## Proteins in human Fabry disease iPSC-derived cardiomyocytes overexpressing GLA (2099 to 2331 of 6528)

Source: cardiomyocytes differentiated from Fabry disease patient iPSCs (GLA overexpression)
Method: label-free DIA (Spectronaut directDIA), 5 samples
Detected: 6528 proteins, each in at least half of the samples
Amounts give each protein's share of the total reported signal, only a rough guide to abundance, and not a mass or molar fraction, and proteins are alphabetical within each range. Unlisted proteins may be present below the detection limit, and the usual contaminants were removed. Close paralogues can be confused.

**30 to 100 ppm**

ABHD11
ACAD8
ACOX1
ACSS2
ACY1
ADAM10
AKAP13
ALDH1A1
ANTXR2
AP2S1
ARFGAP3
ARHGAP17
ARL10
ARMCX2
ATL3
ATOX1
ATP2B4
ATXN2L
BCKDHB
BLVRB
CAB39L
CARD10
CBX5
CCDC50
CCZ1B/CCZ1
CD2AP
CDC42EP5
CDR2
CHCHD1
CIAO1
CKAP5
CLGN
CLIC5
CLNS1A
CMAS
CNPY3
COA3
COX7A1
CPSF2
CPT1A
CTH
CUL2
CYB5R2
CYP51A1
DCTD
DDX21
DECR2
DNAJC3
DPYSL4
DR1
DUT
EI24
EMC10
ENDOG
ENTPD1
EPB41L2
EXOG
FBN1
FDFT1
G6PC3
GABARAPL1
GALC
GALNT7
GNA13
GNL1
GOSR2
GPN3
GPX7
GRSF1
H1-10
HCFC1
HDHD2
HEBP1
HERC4
HINT2
HK2
HSDL1
IFITM3
INF2
INTS3
ITGA11
JAGN1
KDELR2
LGMN
LIMA1
LIPA
LMAN2L
LSM1
LSM6
LYPLA2
MAP2K4
MARCKSL1
MAVS
MCM6
MDK
MEMO1
METTL1
MFF
MIA3
MICAL1
MICAL2
MIEN1
MON2
MRPL2
MRPL24
MRPL40
MRPL43
MRPL44
MRPL45
MRPL49
MRPS16
MRPS7
MTX2
MYO1D
NAPRT
NARS2
NAV1
NBAS
NCALD
NCLN
NCSTN
NDUFA3
NDUFA6
NDUFAF4
NDUFC2
NEDD8-MDP1
NEK9
NHERF1
NIBAN1
NME3
NRBF2
NRDC
NUMB
NUP214
NUP85
OBSCN
OBSL1
OPA3
PAPSS1
PCYT1A
PCYT2
PDE6D
PDXK
PEPD
PEX14
PIGU
PITHD1
PLBD2
PLEKHA5
PODXL
POFUT1
PPL
PPP1R14C
PQBP1
PRKAG1
PRKAR2B
PRKRA
PROCR
PRPS1
PSMD10
PSMD9
PTPA
PTPN23
RAB13
RAB23
RBM3
RBM42
RBMS1
RBPMS2
RETREG3
RHOT1
RINT1
RPA3
RRP12
RRS1
RTCA
RTL8C
SAMD4A
SCAF4
SCAMP3
SCFD2
SCRN1
SEC16A
SEPTIN10
SEPTIN6
SKIC2
SLC1A4
SLC44A2
SMARCA1
SMARCA5
SMARCC1
SMARCD3
SMARCE1
SMU1
SNAP29
SNX17
SNX18
SPCS1
SPECC1L
SRP19
SRP68
STAT2
STBD1
STK38L
STUB1
STX16
SULT1E1
SYNGR2
TBCEL
TBRG4
TCIRG1
TIAL1
TMCO1
TMED1
TMEM205
TMEM256
TRAPPC5
UBE2Q1
UBLCP1
UFD1
UFSP2
USP10
VAT1L
VMP1
VPS4A
WFS1
XPO7
XPOT
YARS2
YY1
ZMIZ1
ZNF185
ZNF207